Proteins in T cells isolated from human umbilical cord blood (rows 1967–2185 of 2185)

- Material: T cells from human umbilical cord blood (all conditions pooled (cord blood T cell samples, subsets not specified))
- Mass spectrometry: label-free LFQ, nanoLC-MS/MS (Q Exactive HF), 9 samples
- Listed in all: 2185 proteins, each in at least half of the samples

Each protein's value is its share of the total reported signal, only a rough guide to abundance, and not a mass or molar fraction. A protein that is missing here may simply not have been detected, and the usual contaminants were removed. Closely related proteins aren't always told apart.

| rank | symbol | protein name | amount (ppm) | detected in |
| --- | --- | --- | --- | --- |
| 1967 | PNPO | Pyridoxine-5'-phosphate oxidase | 14 | 6/9 |
| 1968 | MRPL46 | Large ribosomal subunit protein mL46 | 14 | 7/9 |
| 1969 | SPAG7 | Sperm-associated antigen 7 | 14 | 6/9 |
| 1970 | HAT1 | Histone acetyltransferase type B catalytic subunit | 14 | 6/9 |
| 1971 | CASP4 | Caspase-4 | 14 | 8/9 |
| 1972 | PRKACA | cAMP-dependent protein kinase catalytic subunit alpha | 14 | 7/9 |
| 1973 | TFG | Protein TFG | 14 | 5/9 |
| 1974 | CARS1 | Cysteine--tRNA ligase, cytoplasmic | 14 | 5/9 |
| 1975 | NDRG3 | Protein NDRG3 | 14 | 5/9 |
| 1976 | PPP2R5C/PPP2R5D | Serine/threonine-protein phosphatase 2A 56 kDa regulatory subunit gamma isoform | 14 | 6/9 |
| 1977 | CEACAM8 | Cell adhesion molecule CEACAM8 | 14 | 5/9 |
| 1978 | UTP14A | U3 small nucleolar RNA-associated protein 14 homolog A | 14 | 7/9 |
| 1979 | TCL1A | T-cell leukemia/lymphoma protein 1A | 14 | 6/9 |
| 1980 | ATXN3 | Ataxin-3 | 13 | 8/9 |
| 1981 | FN1 | Fibronectin | 13 | 6/9 |
| 1982 | SMARCC1 | SWI/SNF complex subunit SMARCC1 | 13 | 6/9 |
| 1983 | MCRIP1 | Mapk-regulated corepressor-interacting protein 1 | 13 | 7/9 |
| 1984 | ACAD9 | Complex I assembly factor ACAD9, mitochondrial | 13 | 5/9 |
| 1985 | CDS2 | Phosphatidate cytidylyltransferase 2 | 13 | 5/9 |
| 1986 | PAF1 | RNA polymerase II-associated factor 1 homolog | 13 | 6/9 |
| 1987 | UBL5 | Ubiquitin-like protein 5 | 13 | 5/9 |
| 1988 | SREK1 | Splicing regulatory glutamine/lysine-rich protein 1 | 13 | 6/9 |
| 1989 | SMARCA2 | SWI/SNF-related matrix-associated actin-dependent regulator of chromatin subfamily A member 2 | 13 | 6/9 |
| 1990 | NUDCD1 | NudC domain-containing protein 1 | 13 | 6/9 |
| 1991 | ILK | Scaffold protein ILK | 13 | 7/9 |
| 1992 | MBD3 | Methyl-CpG-binding domain protein 3 | 13 | 8/9 |
| 1993 | NIT1 | Deaminated glutathione amidase | 13 | 6/9 |
| 1994 | DIDO1 | Death-inducer obliterator 1 | 13 | 9/9 |
| 1995 | LIG3 | DNA ligase 3 | 13 | 7/9 |
| 1996 | TSPO | Translocator protein | 13 | 6/9 |
| 1997 | VPS28 | Vacuolar protein sorting-associated protein 28 homolog | 13 | 6/9 |
| 1998 | TMED5 | Transmembrane emp24 domain-containing protein 5 | 12 | 7/9 |
| 1999 | RTCA | RNA 3'-terminal phosphate cyclase | 12 | 6/9 |
| 2000 | MSI2 | RNA-binding protein Musashi homolog 2 | 12 | 6/9 |
| 2001 | NCBP2 | Nuclear cap-binding protein subunit 2 | 12 | 6/9 |
| 2002 | EXOSC5 | Exosome complex component RRP46 | 12 | 6/9 |
| 2003 | PEA15 | Astrocytic phosphoprotein PEA-15 | 12 | 9/9 |
| 2004 | DENND2D | DENN domain-containing protein 2D | 12 | 7/9 |
| 2005 | RBBP5 | Retinoblastoma-binding protein 5 | 12 | 5/9 |
| 2006 | BOP1 | Ribosome biogenesis protein BOP1 | 12 | 7/9 |
| 2007 | WDR26 | WD repeat-containing protein 26 | 12 | 6/9 |
| 2008 | BAG6 | Large proline-rich protein BAG6 | 12 | 8/9 |
| 2009 | MT-ND4 | NADH-ubiquinone oxidoreductase chain 4 | 12 | 8/9 |
| 2010 | BMS1 | Ribosome biogenesis protein BMS1 homolog | 12 | 6/9 |
| 2011 | FLI1 | Friend leukemia integration 1 transcription factor | 12 | 5/9 |
| 2012 | SUPT6H | Transcription elongation factor SPT6 | 12 | 5/9 |
| 2013 | MAD1L1 | Mitotic spindle assembly checkpoint protein MAD1 | 12 | 7/9 |
| 2014 | DRG1 | Developmentally-regulated GTP-binding protein 1 | 12 | 6/9 |
| 2015 | COPS7B | COP9 signalosome complex subunit 7b | 12 | 8/9 |
| 2016 | ZCCHC8 | Zinc finger CCHC domain-containing protein 8 | 11 | 8/9 |
| 2017 | THOC6 | THO complex subunit 6 | 11 | 6/9 |
| 2018 | RIN3 | Ras and Rab interactor 3 | 11 | 7/9 |
| 2019 | MAN2B1 | Lysosomal alpha-mannosidase | 11 | 5/9 |
| 2020 | EXOSC4 | Exosome complex component RRP41 | 11 | 5/9 |
| 2021 | DCP1A | mRNA-decapping enzyme 1A | 11 | 6/9 |
| 2022 | SLIRP | SRA stem-loop-interacting RNA-binding protein, mitochondrial | 11 | 5/9 |
| 2023 | MICAL1 | [F-actin]-monooxygenase MICAL1 | 11 | 6/9 |
| 2024 | SP110 | Sp110 nuclear body protein | 11 | 5/9 |
| 2025 | CYTH1 | Cytohesin-1 | 11 | 6/9 |
| 2026 | SKIC3 | Superkiller complex protein 3 | 11 | 6/9 |
| 2027 | FAF2 | FAS-associated factor 2 | 11 | 7/9 |
| 2028 | MEMO1 | Protein MEMO1 | 11 | 7/9 |
| 2029 | SDHC | Succinate dehydrogenase cytochrome b560 subunit, mitochondrial | 11 | 5/9 |
| 2030 | GNL1 | Guanine nucleotide-binding protein-like 1 | 11 | 6/9 |
| 2031 | NUP58 | Nucleoporin p58/p45 | 11 | 5/9 |
| 2032 | RABL6 | Rab-like protein 6 | 11 | 7/9 |
| 2033 | POR | NADPH--cytochrome P450 reductase | 11 | 5/9 |
| 2034 | FADD | FAS-associated death domain protein | 11 | 7/9 |
| 2035 | ARHGAP17 | Rho GTPase-activating protein 17 | 11 | 6/9 |
| 2036 | UTP20 | Small subunit processome component 20 homolog | 11 | 5/9 |
| 2037 | FTO | Alpha-ketoglutarate-dependent dioxygenase FTO | 11 | 7/9 |
| 2038 | NIFK | MKI67 FHA domain-interacting nucleolar phosphoprotein | 11 | 5/9 |
| 2039 | EXOSC2 | Exosome complex component RRP4 | 10 | 5/9 |
| 2040 | ATOX1 | Copper transport protein ATOX1 | 10 | 5/9 |
| 2041 | PTPN2 | Tyrosine-protein phosphatase non-receptor type 2 | 10 | 5/9 |
| 2042 | FAF1 | FAS-associated factor 1 | 10 | 6/9 |
| 2043 | CETN2/CETN1 | Centrin-2 | 10 | 6/9 |
| 2044 | PRKAG1 | 5'-AMP-activated protein kinase subunit gamma-1 | 10 | 7/9 |
| 2045 | DHX38 | Pre-mRNA-splicing factor ATP-dependent RNA helicase PRP16 | 10 | 8/9 |
| 2046 | SPCS1 | Signal peptidase complex subunit 1 | 10 | 5/9 |
| 2047 | GPKOW | G-patch domain and KOW motifs-containing protein | 10 | 5/9 |
| 2048 | PRKD2 | Serine/threonine-protein kinase D2 | 10 | 7/9 |
| 2049 | FAM169A | Soluble lamin-associated protein of 75 kDa | 10 | 7/9 |
| 2050 | RBM12B | RNA-binding protein 12B | 10 | 9/9 |
| 2051 | PPME1 | Protein phosphatase methylesterase 1 | 10 | 8/9 |
| 2052 | MMS19 | MMS19 nucleotide excision repair protein homolog | 10 | 6/9 |
| 2053 | TXNL4A | Thioredoxin-like protein 4A | 10 | 6/9 |
| 2054 | MMP9 | Matrix metalloproteinase-9 | 10 | 5/9 |
| 2055 | EXOSC9 | Exosome complex component RRP45 | 9.9 | 6/9 |
| 2056 | TMEM33 | Transmembrane protein 33 | 9.9 | 5/9 |
| 2057 | MMUT | Methylmalonyl-CoA mutase, mitochondrial | 9.9 | 7/9 |
| 2058 | ISYNA1 | Inositol-3-phosphate synthase 1 | 9.9 | 5/9 |
| 2059 | EXOSC8 | Exosome complex component RRP43 | 9.8 | 5/9 |
| 2060 | FAHD1 | Oxaloacetate tautomerase FAHD1, mitochondrial | 9.8 | 5/9 |
| 2061 | NOC2L | Nucleolar complex protein 2 homolog | 9.8 | 5/9 |
| 2062 | USP11 | Ubiquitin carboxyl-terminal hydrolase 11 | 9.7 | 8/9 |
| 2063 | YTHDF3 | YTH domain-containing family protein 3 | 9.7 | 5/9 |
| 2064 | COQ9 | Ubiquinone biosynthesis protein COQ9, mitochondrial | 9.7 | 6/9 |
| 2065 | CTPS1 | CTP synthase 1 | 9.6 | 6/9 |
| 2066 | TNPO2 | Transportin-2 | 9.5 | 6/9 |
| 2067 | SYNE2 | Nesprin-2 | 9.4 | 6/9 |
| 2068 | POLR2J/POLR2J3/POLR2J2 | DNA-directed RNA polymerase II subunit RPB11-a | 9.4 | 5/9 |
| 2069 | PDHX | Pyruvate dehydrogenase protein X component, mitochondrial | 9.3 | 6/9 |
| 2070 | IPO4 | Importin-4 | 9.2 | 8/9 |
| 2071 | SEC24B | Protein transport protein Sec24B | 9.1 | 7/9 |
| 2072 | YKT6 | Synaptobrevin homolog YKT6 | 9.1 | 6/9 |
| 2073 | HMG20A | High mobility group protein 20A | 9.1 | 9/9 |
| 2074 | SEC23B | Protein transport protein Sec23B | 9.1 | 6/9 |
| 2075 | RASA3 | Ras GTPase-activating protein 3 | 9.1 | 6/9 |
| 2076 | HDAC7 | Histone deacetylase 7 | 9 | 5/9 |
| 2077 | NDUFA12 | NADH dehydrogenase [ubiquinone] 1 alpha subcomplex subunit 12 | 9 | 7/9 |
| 2078 | MPDU1 | Mannose-P-dolichol utilization defect 1 protein | 8.9 | 6/9 |
| 2079 | ZNF638 | Zinc finger protein 638 | 8.8 | 5/9 |
| 2080 | HBG2/HBG1 | Hemoglobin subunit gamma-2 | 8.8 | 5/9 |
| 2081 | SRPRA | Signal recognition particle receptor subunit alpha | 8.7 | 7/9 |
| 2082 | TLE3/TLE2/TLE1/… | Transducin-like enhancer protein 3 | 8.7 | 5/9 |
| 2083 | SERPINB6 | Serpin B6 | 8.7 | 5/9 |
| 2084 | CCDC6 | Coiled-coil domain-containing protein 6 | 8.6 | 6/9 |
| 2085 | STAG1 | Cohesin subunit SA-1 | 8.6 | 6/9 |
| 2086 | UBR7 | Putative E3 ubiquitin-protein ligase UBR7 | 8.6 | 5/9 |
| 2087 | MAVS | Mitochondrial antiviral-signaling protein | 8.6 | 6/9 |
| 2088 | STX7 | Syntaxin-7 | 8.6 | 5/9 |
| 2089 | ACBD3 | Golgi resident protein GCP60 | 8.5 | 5/9 |
| 2090 | FYN | Tyrosine-protein kinase Fyn | 8.5 | 5/9 |
| 2091 | XRCC4 | DNA repair protein XRCC4 | 8.5 | 6/9 |
| 2092 | OVCA2 | Esterase OVCA2 | 8.5 | 5/9 |
| 2093 | RDH14 | Retinol dehydrogenase 14 | 8.4 | 8/9 |
| 2094 | CUL4A | Cullin-4A | 8.4 | 6/9 |
| 2095 | RRAGC/RRAGD | Ras-related GTP-binding protein C | 8.4 | 6/9 |
| 2096 | PUDP | Pseudouridine-5'-phosphatase | 8.3 | 5/9 |
| 2097 | CFAP20 | Cilia- and flagella-associated protein 20 | 8.3 | 6/9 |
| 2098 | ANKRD13A | Ankyrin repeat domain-containing protein 13A | 8.3 | 5/9 |
| 2099 | ASMTL | Probable bifunctional dTTP/UTP pyrophosphatase/methyltransferase protein | 8.3 | 5/9 |
| 2100 | FTH1 | Ferritin heavy chain | 8.2 | 5/9 |
| 2101 | HEATR1 | HEAT repeat-containing protein 1 | 8.2 | 7/9 |
| 2102 | SCAF11 | Protein SCAF11 | 8.2 | 7/9 |
| 2103 | DDX60 | Probable ATP-dependent RNA helicase DDX60 | 8.2 | 6/9 |
| 2104 | BOD1L1 | Biorientation of chromosomes in cell division protein 1-like 1 | 8.2 | 5/9 |
| 2105 | DDX41 | Probable ATP-dependent RNA helicase DDX41 | 8.1 | 6/9 |
| 2106 | SEMA4D | Semaphorin-4D | 8.1 | 5/9 |
| 2107 | PCIF1 | mRNA (2'-O-methyladenosine-N(6)-)-methyltransferase | 8 | 5/9 |
| 2108 | LMAN1 | Protein ERGIC-53 | 7.8 | 6/9 |
| 2109 | PRKCA | Protein kinase C alpha type | 7.7 | 5/9 |
| 2110 | RPS6KA1 | Ribosomal protein S6 kinase alpha-1 | 7.6 | 5/9 |
| 2111 | CDIPT | CDP-diacylglycerol--inositol 3-phosphatidyltransferase | 7.6 | 5/9 |
| 2112 | CHMP1A | Charged multivesicular body protein 1a | 7.6 | 5/9 |
| 2113 | SYMPK | Symplekin | 7.5 | 5/9 |
| 2114 | CDKN1B | Cyclin-dependent kinase inhibitor 1B | 7.5 | 5/9 |
| 2115 | GAPVD1 | GTPase-activating protein and VPS9 domain-containing protein 1 | 7.5 | 5/9 |
| 2116 | NOL6 | Nucleolar protein 6 | 7.4 | 5/9 |
| 2117 | PCYT1A/PCYT1B | Choline-phosphate cytidylyltransferase A | 7.4 | 6/9 |
| 2118 | SCAF8 | SR-related and CTD-associated factor 8 | 7.4 | 6/9 |
| 2119 | CREBBP/EP300 | CREB-binding protein | 7.3 | 6/9 |
| 2120 | CHAMP1 | Chromosome alignment-maintaining phosphoprotein 1 | 7.2 | 5/9 |
| 2121 | ARL1 | ADP-ribosylation factor-like protein 1 | 7.2 | 8/9 |
| 2122 | PDE12 | 2',5'-phosphodiesterase 12 | 7.1 | 5/9 |
| 2123 | HEBP1 | Heme-binding protein 1 | 7.1 | 6/9 |
| 2124 | TM9SF2 | Transmembrane 9 superfamily member 2 | 7 | 5/9 |
| 2125 | APPL1 | DCC-interacting protein 13-alpha | 6.9 | 5/9 |
| 2126 | ATP6V1E1/ATP6V1E2 | V-type proton ATPase subunit E 1 | 6.8 | 6/9 |
| 2127 | NUBP1 | Cytosolic Fe-S cluster assembly factor NUBP1 | 6.8 | 5/9 |
| 2128 | MAP4K1 | Mitogen-activated protein kinase kinase kinase kinase 1 | 6.8 | 6/9 |
| 2129 | ACOT9 | Acyl-coenzyme A thioesterase 9, mitochondrial | 6.8 | 6/9 |
| 2130 | ARAP1 | Arf-GAP with Rho-GAP domain, ANK repeat and PH domain-containing protein 1 | 6.7 | 6/9 |
| 2131 | NEK7/NEK6 | Serine/threonine-protein kinase Nek7 | 6.7 | 5/9 |
| 2132 | RP2 | Protein XRP2 | 6.5 | 6/9 |
| 2133 | UBR1 | E3 ubiquitin-protein ligase UBR1 | 6.4 | 5/9 |
| 2134 | HMGN5 | High mobility group nucleosome-binding domain-containing protein 5 | 6.3 | 5/9 |
| 2135 | ARHGEF7 | Rho guanine nucleotide exchange factor 7 | 6.2 | 5/9 |
| 2136 | TRAFD1 | TRAF-type zinc finger domain-containing protein 1 | 6.1 | 5/9 |
| 2137 | REPS1 | RalBP1-associated Eps domain-containing protein 1 | 6.1 | 5/9 |
| 2138 | CCDC12 | Coiled-coil domain-containing protein 12 | 6 | 6/9 |
| 2139 | RMDN3 | Regulator of microtubule dynamics protein 3 | 5.9 | 7/9 |
| 2140 | NMT2 | Glycylpeptide N-tetradecanoyltransferase 2 | 5.9 | 5/9 |
| 2141 | EIF2AK2 | Interferon-induced, double-stranded RNA-activated protein kinase | 5.9 | 7/9 |
| 2142 | MSH6 | DNA mismatch repair protein Msh6 | 5.8 | 6/9 |
| 2143 | YIF1A | Protein YIF1A | 5.7 | 5/9 |
| 2144 | IRAK4 | Interleukin-1 receptor-associated kinase 4 | 5.7 | 5/9 |
| 2145 | UNC45A | Protein unc-45 homolog A | 5.7 | 5/9 |
| 2146 | AGO2 | Protein argonaute-2 | 5.7 | 5/9 |
| 2147 | ACYP2 | Acylphosphatase-2 | 5.6 | 5/9 |
| 2148 | XPO5 | Exportin-5 | 5.6 | 5/9 |
| 2149 | VPS26A | Vacuolar protein sorting-associated protein 26A | 5.5 | 5/9 |
| 2150 | CNP | 2',3'-cyclic-nucleotide 3'-phosphodiesterase | 5.5 | 5/9 |
| 2151 | PANK4 | 4'-phosphopantetheine phosphatase | 5.2 | 5/9 |
| 2152 | BROX | BRO1 domain-containing protein BROX | 5.2 | 5/9 |
| 2153 | PWP2 | Periodic tryptophan protein 2 homolog | 5 | 5/9 |
| 2154 | TYMP | Thymidine phosphorylase | 5 | 5/9 |
| 2155 | NUP188 | Nucleoporin NUP188 | 5 | 5/9 |
| 2156 | DNAJC7 | DnaJ homolog subfamily C member 7 | 4.9 | 5/9 |
| 2157 | NIPBL | Nipped-B-like protein | 4.7 | 5/9 |
| 2158 | THEM6 | Protein THEM6 | 4.7 | 5/9 |
| 2159 | UNK | RING finger protein unkempt homolog | 4.6 | 8/9 |
| 2160 | ELAC2 | Zinc phosphodiesterase ELAC protein 2 | 4.6 | 5/9 |
| 2161 | DNMT1 | DNA (cytosine-5)-methyltransferase 1 | 4.5 | 6/9 |
| 2162 | GLMN | Glomulin | 4.5 | 6/9 |
| 2163 | TOM1 | Target of Myb1 membrane trafficking protein | 4.4 | 5/9 |
| 2164 | CDK2AP1/CDK2AP2 | Cyclin-dependent kinase 2-associated protein 1 | 4.4 | 5/9 |
| 2165 | NFKBIB | NF-kappa-B inhibitor beta | 4.1 | 5/9 |
| 2166 | BYSL | Bystin | 4.1 | 6/9 |
| 2167 | GPD2 | Glycerol-3-phosphate dehydrogenase, mitochondrial | 3.8 | 5/9 |
| 2168 | JUP | Junction plakoglobin | 3.7 | 5/9 |
| 2169 | CASP7 | Caspase-7 | 3.7 | 5/9 |
| 2170 | DERL1 | Derlin-1 | 3.7 | 5/9 |
| 2171 | TRAPPC6B | Trafficking protein particle complex subunit 6B | 3.6 | 5/9 |
| 2172 | STXBP3 | Syntaxin-binding protein 3 | 3.5 | 5/9 |
| 2173 | VIRMA | Protein virilizer homolog | 3.3 | 5/9 |
| 2174 | RGS19 | Regulator of G-protein signaling 19 | 3.3 | 5/9 |
| 2175 | STT3A | Dolichyl-diphosphooligosaccharide--protein glycosyltransferase subunit STT3A | 3.2 | 5/9 |
| 2176 | CIAO1 | Probable cytosolic iron-sulfur protein assembly protein CIAO1 | 3 | 5/9 |
| 2177 | ATP6V1H | V-type proton ATPase subunit H | 2.9 | 5/9 |
| 2178 | MGST3 | Glutathione S-transferase 3, mitochondrial | 2.8 | 5/9 |
| 2179 | YARS2 | Tyrosine--tRNA ligase, mitochondrial | 2.5 | 5/9 |
| 2180 | TNPO3 | Transportin-3 | 2.3 | 5/9 |
| 2181 | TAF5 | Transcription initiation factor TFIID subunit 5 | 2.2 | 6/9 |
| 2182 | AKAP11 | A-kinase anchor protein 11 | 1.9 | 5/9 |
| 2183 | VPS33A | Vacuolar protein sorting-associated protein 33A | 1.9 | 5/9 |
| 2184 | MED24 | Mediator of RNA polymerase II transcription subunit 24 | 1.9 | 5/9 |
| 2185 | INTS1 | Integrator complex subunit 1 | 1.5 | 5/9 |